# Saysd1 (SAYSvFN domain-containing protein 1), Mus musculus

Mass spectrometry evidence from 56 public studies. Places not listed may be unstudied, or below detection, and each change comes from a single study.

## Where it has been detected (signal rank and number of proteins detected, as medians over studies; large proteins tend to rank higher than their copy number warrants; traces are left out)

  round spermatids — rank 1100 of 6100 (2 studies, 450 to 1800)
  testis — rank 1500 of 5500 (4 studies, 910 to 2800)
  liver-recruited macrophages — rank 1700 of 4600 (1 study)
  intestinal crypts — rank 2200 of 4100 (1 study)
  hepatocytes — rank 3000 of 7100 (2 studies, 2200 to 3800)
  Hepa 1-6 cells — rank 2500 of 4500 (1 study)
  liver — rank 3300 of 6100 (18 studies, middle half 3100 to 3900)
  CGR8 cells — rank 3400 of 6000 (1 study)
  pancreas — rank 3800 of 7400 (2 studies, 2800 to 4800)
  embryonic fibroblasts — rank 3500 of 6200 (2 studies, 2200 to 4900)
  gastrocnemius muscle — rank 3100 of 4700 (2 studies, 2600 to 3600)
  kidney — rank 3900 of 7000 (2 studies, 3600 to 4200)
  colon epithelium (Mus musculus with Citrobacter rodentium) — rank 3700 of 6300 (1 study)
  CD8+ T cells — rank 3900 of 6800 (2 studies, 3300 to 4400)
  intestine — rank 3700 of 6000 (2 studies, 3000 to 4400)
  embryonic stem cells — rank 3800 of 6200 (2 studies, 2100 to 5500)
  brown adipose tissue — rank 4300 of 7000 (2 studies, 3500 to 5200)
  peritoneal macrophages — rank 4400 of 6800 (1 study)
  microglia — rank 4800 of 8300 (2 studies, 3500 to 6200)
  colon epithelial cells — rank 4500 of 6800 (1 study)
  visceral adipose tissue — rank 6000 of 8700 (1 study)
  subcutaneous adipose tissue — rank 6000 of 8700 (1 study)

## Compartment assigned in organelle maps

  endoplasmic reticulum and golgi apparatus — E14TG2a cells

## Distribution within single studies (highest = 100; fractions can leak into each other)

  microglia 100, cultured microglia 19

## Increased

  primary B cells from mouse lymph nodes | MYCi361 vs untreated, both activated | 1.8-fold (n=3)
  membrane fraction of bone marrow cells from INR leukemic mice co-cultured with bone marrow endothelial cells | Compound 27 Elovl1 inhibitor (7 days) vs vehicle | 2.2-fold (n=3)
  primary CD4+ T cells from mice transduced with an empty vector | CD3/CD28 activation for 24 h vs non-stimulated, empty vector | 2.5-fold (n=4)
  primary CD4+ T cells from mice transduced with an empty vector | CD3/CD28 activation for 48 h vs non-stimulated, empty vector | 2.2-fold (n=4)
  EpCAM+ colonic epithelial cells sorted from distal colon of C57BL/6 mice | wild-type C. rodentium-attached cells (6 dpi) vs uninfected | 1.3-fold (n=3)
  EpCAM+ colonic epithelial cells sorted from distal colon of C57BL/6 mice | CRM12 C. rodentium-attached cells (6 dpi) vs uninfected | 1.4-fold (n=3)
  in vitro activated cytotoxic T lymphocytes from mouse, maintained in IL-2 | Usp30 knockout vs wild type, IL-2 maintained | 1.8-fold (n=4)
  in vitro activated cytotoxic T lymphocytes from mouse, maintained in IL-2 | Usp30 knockout vs wild type, both restimulated with anti-CD3 for 4.5 h | 1.9-fold (n=4)
  in vitro activated cytotoxic T lymphocytes from mouse, maintained in IL-2 | Usp30 knockout vs wild type, both restimulated with anti-CD3 for 4.5 h plus cycloheximide | 1.8-fold (n=4)
  mouse embryonic fibroblasts and early iPSC colonies during reprogramming with Yamanaka factors | CYLD-deficient vs wild-type, day 3 of reprogramming | 2.2-fold (n=3)
  sorted male germ cells from mouse testis | round spermatids vs late diplotene spermatocytes | 2.2-fold (n=3)
  sorted male germ cells from mouse testis | zygotene vs leptotene spermatocytes | 11-fold (n=3)

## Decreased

  brain of C57BL/6J mice | 4 weeks vs 1 week of age | 1.6-fold (n=9)
  CD8+ T cells from wild-type mice | CD3/CD28 stimulation for 48 h vs not stimulated, Foxk1 knockout | 1.8-fold (n=4)
  mouse embryonic fibroblasts and early iPSC colonies during reprogramming with Yamanaka factors | day 3 vs day 0 of reprogramming, wild-type | 3.4-fold (n=3)
  immortalized adult-derived mouse microglial (IMG) cells | LPS (24 h) vs untreated, in Kdm5b knockout cells | 1.7-fold (n=3)
  primary hepatocytes isolated from liver of adult male C57BL/6NTac mice and 2D-cultured vs liver of adult male C57BL/6NTac mice | 24 h 2D culture of primary hepatocytes vs whole liver | 4.1-fold (n=8)
  testes of adult mice | Mov10l1 conditional knockout vs littermate control | 3.5-fold (n=5)
  testis of six-week-old male C57 mice | NHWD870 (4 mg/kg, 3 weeks) vs untreated | 1.5-fold (n=3)

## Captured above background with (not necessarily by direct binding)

  anti-FLAG pull-downs from testis of adult mice | FLAG knock-in pull-down vs control pull-down | quantified only in FLAG knock-in (n=2)

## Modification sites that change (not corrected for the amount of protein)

  S16 phosphorylation (Q8K190): quiescent primary lung fibroblasts from mice, grown to confluence in culture | 450 mOsm/l medium vs 350 mOsm/l control, both at 37 °C | 2.9-fold higher (n=2)